**A0A6B9SF49 (Ig lamda chain variable region) in Bos taurus**

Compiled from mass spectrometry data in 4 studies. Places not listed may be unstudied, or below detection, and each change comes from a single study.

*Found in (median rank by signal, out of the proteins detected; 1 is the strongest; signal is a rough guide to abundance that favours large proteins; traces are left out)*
- blood plasma  #110 of 260 (1 study)
- milk  #250 of 410 (1 study)
- milk (Bos mutus with Bos taurus)  #260 of 410 (1 study)
- kidney  #3500 of 5200 (1 study)

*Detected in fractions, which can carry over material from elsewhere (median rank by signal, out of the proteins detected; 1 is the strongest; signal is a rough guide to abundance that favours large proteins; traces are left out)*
- ovarian medulla, decellularized extracellular matrix  #160 of 2200 (1 study)
- endometrium, decellularized extracellular matrix  #160 of 1900 (1 study)
- oviduct, decellularized extracellular matrix  #290 of 2500 (1 study)
- ovarian cortex, decellularized extracellular matrix  #260 of 1900 (1 study)

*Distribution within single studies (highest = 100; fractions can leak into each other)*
- ovarian medulla decellularized extracellular matrix 100, endometrium decellularized extracellular matrix 79, ovarian cortex decellularized extracellular matrix 52, oviduct decellularized extracellular matrix 47

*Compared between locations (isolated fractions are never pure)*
- Bos taurus decellularized extracellular matrix | ovarian cortex vs ovarian medulla | 1.7× lower (n=10)